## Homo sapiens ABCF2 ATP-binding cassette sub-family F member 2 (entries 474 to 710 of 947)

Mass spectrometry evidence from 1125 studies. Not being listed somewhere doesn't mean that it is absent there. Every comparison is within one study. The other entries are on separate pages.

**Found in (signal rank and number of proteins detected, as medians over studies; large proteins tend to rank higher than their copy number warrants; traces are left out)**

* breast tumor — no. 1900 of 4900 (3 studies, 1800 to 2200)
* lung adenocarcinoma cells — no. 2300 of 7100 (2 studies, 560 to 4000)
* UMRC-2 cells — no. 1300 of 2400 (1 study)
* pancreatic neuroendocrine neoplasm — no. 2300 of 7000 (1 study)
* EBC-1 cells — no. 2300 of 7100 (1 study)
* CD34+ hematopoietic stem/progenitor cells — no. 2300 of 7000 (1 study)
* ECRF24 cells — no. 1600 of 3300 (1 study)
* KURAMOCHI cells — no. 2000 of 5100 (1 study)
* hepatic stellate cells — no. 2200 of 6400 (1 study)
* dental pulp stem cells — no. 1800 of 4400 (1 study)
* coronary artery smooth muscle cells — no. 1700 of 3600 (2 studies, 1300 to 2100)
* midbrain organoids — no. 2200 of 6300 (1 study)
* H292 cells — no. 1100 of 1700 (1 study)
* DKFZ-BT66 cells — no. 2100 of 5700 (1 study)
* MDA-MB-436 cells — no. 1100 of 1600 (1 study)
* iPS cells — no. 2400 of 7100 (2 studies, 2100 to 2600)
* H9 embryonic stem cells — no. 1900 of 4600 (1 study)
* KCNR cells — no. 2600 of 8700 (1 study)
* patient-derived glioblastoma cells — no. 1800 of 4100 (1 study)
* iPSC-derived neurons — no. 2300 of 6800 (6 studies, 1600 to 3000)
* AMO-1 cells — no. 2000 of 5300 (1 study)
* 2-cell embryo — no. 2200 of 6100 (1 study)
* induced regulatory T cells — no. 1700 of 3500 (1 study)
* MKL-1 cells (Homo sapiens with Merkel cell polyomavirus) — no. 1800 of 3900 (1 study)
* colon organoids — no. 2100 of 5400 (2 studies, 1600 to 2600)
* aortic smooth muscle cells — no. 2100 of 5300 (1 study)
* hTERT-BJ-5ta fibroblasts — no. 1400 of 2300 (1 study)
* CD8+ CAR-T cells — no. 2300 of 6400 (1 study)
* pancreatic duct-like organoids — no. 2000 of 5000 (2 studies, 1900 to 2200)
* memory T cells — no. 2200 of 5500 (1 study)
* BT40 cells — no. 2000 of 4600 (1 study)
* induced neurons — no. 2400 of 6700 (4 studies, 2000 to 2700)
* LPS141 cells — no. 2400 of 6600 (1 study)
* CD4+CCR6+ T cells — no. 2100 of 5000 (1 study)
* skin-derived mast cells — no. 1900 of 4100 (1 study)
* glioblastoma stem cells — no. 1700 of 3400 (1 study)
* iPSC-derived cardioids — no. 2000 of 4600 (1 study)
* oral squamous cell carcinoma — no. 2000 of 4600 (1 study)
* ERα-CALUX cells — no. 2100 of 4700 (1 study)
* ALL-SIL cells — no. 1700 of 3300 (1 study)
* HCC1937 cells — no. 1900 of 4100 (1 study)
* head and neck squamous cell carcinoma tumor — no. 2900 of 9200 (1 study)
* astrocytes — no. 2100 of 4800 (2 studies, 1800 to 2400)
* NIH:OVCAR-3 cells — no. 2100 of 4900 (1 study)
* skeletal muscle — no. 2000 of 4400 (4 studies, 1700 to 2600)
* medulloblastoma — no. 2700 of 7700 (2 studies, 2300 to 3000)
* skin organoid epidermis — no. 2600 of 7100 (1 study)
* naive T cells — no. 2300 of 5400 (1 study)
* intermediate monocytes — no. 2000 of 4100 (1 study)
* mammary epithelial and breast cancer cell lines — no. 2000 of 4300 (1 study)
* pancreatic tumor — no. 2700 of 7600 (1 study)
* bone marrow mesenchymal progenitor cells — no. 1800 of 3500 (1 study)
* intestine — no. 1600 of 2600 (1 study)
* CA1 region of hippocampus — no. 2300 of 5300 (1 study)
* HEL cells — no. 2300 of 5500 (1 study)
* liver spheroids — no. 2400 of 5900 (1 study)
* CD4+ CAR-T cells — no. 2300 of 5100 (1 study)
* SK-N-SH cells — no. 1800 of 3300 (1 study)
* white matter — no. 2300 of 5200 (2 studies, 2200 to 2400)
* OMM2.3 cells — no. 1800 of 3300 (1 study)
* WaGa cells (Homo sapiens with Merkel cell polyomavirus) — no. 2100 of 4200 (1 study)
* perirhinal cortex — no. 2300 of 4900 (1 study)
* skin — no. 2200 of 4700 (5 studies, 2000 to 3200)
* NCI-H660 cells — no. 3200 of 9500 (1 study)
* H1944 cells — no. 1700 of 2700 (1 study)
* double-positive cells — no. 2500 of 5800 (1 study)
* kidney organoids — no. 2000 of 3800 (2 studies, 1700 to 2400)
* colon mucosa — no. 2300 of 4900 (1 study)
* RH36 cells — no. 2200 of 4300 (1 study)
* breast — no. 2700 of 6600 (2 studies, 2300 to 3100)
* skin tumor — no. 2700 of 6500 (1 study)
* ChiPS4 cells — no. 2100 of 3900 (1 study)
* cortical organoids — no. 2600 of 6100 (1 study)
* sperm — no. 2700 of 6800 (2 studies, 2200 to 3200)
* metastatic pancreatic ductal adenocarcinoma tumor — no. 2800 of 7000 (1 study)
* HepaRG cells — no. 1600 of 2400 (1 study)
* kidney tubulointerstitium — no. 2700 of 6800 (1 study)
* low-density neutrophils — no. 1900 of 3200 (1 study)
* SCC61 cells — no. 1900 of 3300 (1 study)
* VCaP cells — no. 2700 of 6300 (2 studies, 2400 to 2900)
* UPMM2 cells — no. 1900 of 3000 (1 study)
* iPSC-derived midbrain progenitor cells — no. 2800 of 6700 (1 study)
* HFF-1 cells (Homo sapiens with Monkeypox virus) — no. 1900 of 3000 (1 study)
* Huh-7 Lunet cells — no. 1800 of 2700 (1 study)
* enteroids — no. 2700 of 6300 (1 study)
* bone marrow stromal stem cells — no. 2100 of 3700 (1 study)
* granulosa cells — no. 2300 of 4600 (3 studies, 2200 to 2500)
* iPSC-derived retinal pigment epithelium — no. 3000 of 7600 (1 study)
* CD3+ T cells — no. 1900 of 3100 (1 study)
* neurons — no. 2600 of 5800 (1 study)
* differentiated neural progenitor cells — no. 2700 of 5900 (1 study)
* MCF7-TR cells — no. 2000 of 3100 (1 study)
* proximal tubular epithelial cells — no. 2800 of 6400 (1 study)
* QH cells — no. 2100 of 3500 (1 study)
* HMEC-1 cells — no. 2000 of 3300 (1 study)
* cultured adipocytes — no. 2700 of 6000 (1 study)
* entorhinal cortex — no. 2500 of 4800 (1 study)
* monocyte-derived macrophages — no. 2700 of 5800 (4 studies, 2300 to 2900)
* hippocampus — no. 2600 of 5300 (1 study)
* BeWo b30 cells — no. 2300 of 4000 (1 study)
* esophagus — no. 2800 of 5900 (2 studies, 2400 to 3100)
* glioblastoma tumor — no. 2000 of 3100 (1 study)
* mature monocyte-derived dendritic cells — no. 2200 of 3800 (1 study)
* mature monocyte-derived dendritic cells (Homo sapiens with human herpesvirus 2) — no. 2200 of 3800 (1 study)
* colon goblet cells — no. 3000 of 6800 (1 study)
* mobilized peripheral blood CD34+ cells — no. 3300 of 8300 (1 study)
* leukemic stem/progenitor cells — no. 3200 of 7800 (1 study)
* brown adipocytes — no. 2000 of 3100 (1 study)
* Tig120 fibroblasts — no. 2100 of 3500 (1 study)
* CuFi-5 cells — no. 2200 of 3700 (1 study)
* cartilage chondrocytes — no. 2000 of 3100 (1 study)
* soleus muscle — no. 2500 of 4700 (2 studies, 1800 to 3200)
* peripheral blood mononuclear cells — no. 2900 of 6100 (4 studies, 2500 to 3000)
* peripheral blood leukemia cells — no. 2800 of 5600 (3 studies, 2600 to 2900)
* SK-OV-3 cells — no. 2600 of 4900 (2 studies)
* THP-1 cells (Homo sapiens with Mycobacterium marinum) — no. 2100 of 3100 (1 study)
* pheochromocytoma cells — no. 2300 of 3600 (1 study)
* colon — no. 2500 of 4300 (1 study)
* prostate cancer organoids — no. 3200 of 7100 (1 study)
* monocyte-derived mature dendritic cells — no. 2400 of 3900 (1 study)
* neuroepithelial stem cells — no. 2200 of 3200 (1 study)
* iPSC-derived macrophages — no. 2800 of 5300 (3 studies, 2000 to 3900)
* UPMM3 cells — no. 2200 of 3200 (1 study)
* left ventricle — no. 3100 of 6200 (3 studies, 2400 to 3300)
* kidney — no. 2900 of 5400 (2 studies, 2800 to 3000)
* adrenal gland — no. 3300 of 6900 (2 studies, 3200 to 3300)
* iPSC-derived dopaminergic neurons — no. 3700 of 8800 (1 study)
* liver metastasis — no. 3300 of 7000 (1 study)
* craniopharyngioma — no. 2900 of 5300 (1 study)
* cardiac microtissue — no. 2300 of 3300 (1 study)
* intracellular in epithelial cells (Pseudomonas aeruginosa with Homo sapiens) — no. 2600 of 4200 (1 study)
* CD34+ bone marrow cells — no. 2600 of 4100 (1 study)
* skull bone marrow — no. 2600 of 4300 (1 study)
* primary hepatocytes — no. 3000 of 5400 (2 studies, 2800 to 3100)
* carotid atherosclerotic plaque — no. 2700 of 4400 (1 study)
* monocyte-derived mature dendritic cells (Homo sapiens with Human alphaherpesvirus 2) — no. 2500 of 3900 (1 study)
* cerebellum — no. 2500 of 3800 (1 study)
* bronchoalveolar lavage fluid — no. 2800 of 4600 (1 study)
* pelvis — no. 3000 of 5400 (1 study)
* NBL-S cells — no. 2600 of 3900 (1 study)
* dentate gyrus — no. 2900 of 4900 (1 study)
* exocrine pancreas — no. 3200 of 5800 (2 studies, 3100 to 3200)
* transplanted colon organoids — no. 2900 of 4700 (1 study)
* microglia — no. 3600 of 7200 (1 study)
* brain — no. 3000 of 5100 (3 studies, 1100 to 3100)
* colorectal tumor — no. 3300 of 6100 (3 studies, 2200 to 3500)
* LGG275 astrocytoma cells — no. 3100 of 5300 (1 study)
* pancreatic islets — no. 3200 of 5800 (2 studies, 2800 to 3700)
* cardiac fibroblasts — no. 2700 of 3900 (1 study)
* left atrium — no. 3100 of 5300 (1 study)
* heart — no. 2800 of 4200 (1 study)
* pancreas — no. 3400 of 6400 (2 studies, 2800 to 4000)
* anterior lens capsule — no. 3200 of 5500 (1 study)
* peripheral blood leukocytes — no. 2700 of 4100 (1 study)
* monocyte-derived mature dendritic cells (Homo sapiens with Human alphaherpesvirus 1) — no. 2700 of 3900 (1 study)
* kidney cortex — no. 3400 of 6200 (1 study)
* jejunal enteroids — no. 3600 of 6700 (1 study)
* interventricular septum — no. 3200 of 5400 (1 study)
* temporal cortex — no. 2900 of 4300 (1 study)
* HepAD38 cells — no. 3000 of 4400 (1 study)
* vertebra — no. 3400 of 5700 (1 study)
* peripheral blood AML blasts — no. 3300 of 5500 (1 study)
* cerebral cortex — no. 3400 of 5500 (2 studies, 3100 to 3600)
* myocardium — no. 3500 of 6000 (1 study)
* skull — no. 3300 of 5100 (1 study)
* hepatocytes — no. 3300 of 5200 (1 study)
* right atrium — no. 3300 of 5200 (2 studies, 3100 to 3500)
* thoracic aorta — no. 3800 of 6800 (1 study)
* induced hepatocytes — no. 3500 of 5900 (1 study)
* tonsil — no. 3300 of 5000 (1 study)
* iPSC-derived midbrain dopaminergic neurons — no. 3900 of 6800 (2 studies, 3800 to 4000)
* lung tumor — no. 3400 of 5000 (2 studies, 2300 to 4500)
* brain organoids (Homo sapiens with Oropouche virus) — no. 3500 of 5200 (1 study)
* cardiac organoids — no. 4100 of 6600 (1 study)
* hippocampal graft (Homo sapiens with Mus musculus) — no. 4500 of 7600 (1 study)
* choroid plexus organoids — no. 4100 of 6300 (1 study)

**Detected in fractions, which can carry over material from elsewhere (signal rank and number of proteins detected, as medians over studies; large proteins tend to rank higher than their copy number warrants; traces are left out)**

* HEK293F cells, sucrose cushion pellet — no. 130 of 2000 (1 study)
* fibroblasts, organelles (Homo sapiens with Murine respirovirus) — no. 240 of 6700 (1 study)
* fibroblasts, organelles — no. 250 of 6700 (1 study)
* K562 cells, lysosomal insoluble fraction — no. 220 of 3600 (1 study)
* K562 cells, NP-40-soluble fraction — no. 330 of 5400 (1 study)
* virions (Zaire ebolavirus with Homo sapiens) — no. 280 of 3300 (1 study)
* KOPN-8 cells, cell surface — no. 250 of 2100 (1 study)
* K562 cells, lysosomes — no. 350 of 3700 (1 study)
* HEK293T cells, microsomes — no. 470 of 6400 (1 study)
* PNT2 cells, membranes — no. 330 of 3000 (1 study)
* EBV B lymphoblastoid cells, cell surface — no. 370 of 2700 (1 study)
* IMR-90 cells, insoluble fraction — no. 660 of 7300 (1 study)
* L363 cells, cell surface — no. 430 of 3000 (1 study)
* Huh7 cells, cytoplasm — no. 600 of 5700 (1 study)
* myoblasts, membranes — no. 450 of 3000 (1 study)
* RPE1 cells, chromatin — no. 550 of 4600 (1 study)
* BEL-1 cells, cell surface — no. 410 of 2300 (1 study)
* ARH-77 cells, cell surface — no. 440 of 2500 (1 study)
* fibroblasts, cytosol — no. 700 of 6100 (1 study)
* BV-173 cells, cell surface — no. 460 of 2500 (1 study)
* fibroblasts, cytosol (Homo sapiens with Murine respirovirus) — no. 710 of 5900 (1 study)
* iPSC-derived cardiac fibroblast matrix, decellularized extracellular matrix — no. 700 of 5700 (1 study)
* HEK293T cells, extracellular vesicles — no. 600 of 4200 (1 study)
* rhabdomyosarcoma cells, membranes — no. 670 of 4500 (1 study)
* RS4;11 cells, cell surface — no. 530 of 2600 (1 study)
* RPMI 8226 cells, cell surface — no. 560 of 2900 (2 studies, 420 to 700)
* SK-BR-3 cells, membranes — no. 550 of 2500 (1 study)
* fibroblasts, nucleus (Homo sapiens with Murine respirovirus) — no. 910 of 6600 (1 study)
* fibroblasts, nucleus — no. 910 of 6600 (1 study)
* HEK293F cells, cytosol — no. 600 of 2900 (1 study)
* HEK293 cells, Sarkosyl-soluble fraction — no. 650 of 3300 (1 study)
* SEM cells, cell surface — no. 550 of 2400 (1 study)
* Huh7 cells, nucleus — no. 750 of 4200 (1 study)
* SHEP21N cells, membranes — no. 660 of 3200 (1 study)
* AMO-1 cells, cell surface — no. 640 of 3000 (2 studies, 440 to 840)
* HEK293F cells, cytoplasm — no. 920 of 5700 (1 study)
* HEK293 cells, soluble fraction — no. 800 of 4300 (1 study)
* glioblastoma cells, mitochondria-associated membranes — no. 1100 of 7500 (1 study)
* MM.1S cells, cell surface — no. 680 of 2900 (1 study)
* HEK293T cells, FUS droplets — no. 640 of 2400 (1 study)
* HEK293 cells, nucleoplasm — no. 840 of 4000 (1 study)
* angular gyrus, sarkosyl-insoluble fraction — no. 1100 of 7500 (1 study)
* BLaER1 cells, chromatin — no. 920 of 4800 (1 study)
* REH cells, cell surface — no. 640 of 2300 (1 study)
* brain white matter, myelin — no. 930 of 4600 (1 study)
* TOM-1 cells, cell surface — no. 680 of 2300 (1 study)
* BEAS-2B cells, nucleus — no. 850 of 3600 (1 study)
* SUP-B15 cells, cell surface — no. 690 of 2300 (1 study)
* HCT116 cells, cytoplasm — no. 750 of 2700 (1 study)
* HEK293 cells, cytosol — no. 920 of 3500 (1 study)
* HEK293F cells, microsomes — no. 990 of 3500 (1 study)
* engineered vascular tissue, ECM-enriched extract (guanidine) — no. 1500 of 7800 (1 study)
* HCT116 cells, nucleus — no. 1300 of 4700 (1 study)
* naive pluripotent stem cells, chromatin — no. 1400 of 5600 (1 study)
* MDA-MB-231 cells, nucleus — no. 1300 of 4600 (1 study)
* HEK293 cells, chromatin — no. 1300 of 4500 (1 study)
* spinal cord, synaptoneurosomes — no. 1600 of 5500 (1 study)
* foreskin fibroblasts, cytoplasm — no. 1600 of 5900 (1 study)
* A549 cells, early endosomes (Homo sapiens with Influenza A virus) — no. 2000 of 7400 (1 study)

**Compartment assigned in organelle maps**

* ribosome — Flp-In 293 cells, SGBS adipocytes, iNeurons, CFBE41o- cells

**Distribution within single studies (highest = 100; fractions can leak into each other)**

* RERF-LC-KJ cells 100, ABC-1 cells 47, PC-3 cells 10